pnp, Polyribonucleotide nucleotidyltransferase, Vibrio parahaemolyticus

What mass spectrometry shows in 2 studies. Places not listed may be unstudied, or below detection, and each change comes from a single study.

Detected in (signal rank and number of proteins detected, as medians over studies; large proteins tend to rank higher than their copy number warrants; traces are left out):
* cultured cells | #71 of 2200 (1 study)
* biofilm | #97 of 1600 (1 study)

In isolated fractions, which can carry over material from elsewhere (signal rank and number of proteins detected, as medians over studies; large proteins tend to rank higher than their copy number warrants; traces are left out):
* cultured cells, culture medium | #120 of 790 (1 study)